## peptidylprolyl isomerase (P0468H06.14-1), Oryza sativa

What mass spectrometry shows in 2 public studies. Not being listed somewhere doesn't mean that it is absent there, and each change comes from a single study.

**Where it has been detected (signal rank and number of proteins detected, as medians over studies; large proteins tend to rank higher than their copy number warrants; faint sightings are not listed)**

shoot | #390 of 4300 (1 study)
seedling | #440 of 4200 (1 study)
shoot (Oryza sativa with Rhizoctonia solani) | #450 of 4300 (1 study)

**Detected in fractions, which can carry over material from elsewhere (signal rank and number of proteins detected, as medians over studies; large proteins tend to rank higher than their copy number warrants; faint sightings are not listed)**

shoot, extracellular vesicles | #380 of 3900 (1 study)
shoot, extracellular vesicles (Oryza sativa with Rhizoctonia solani) | #580 of 3300 (1 study)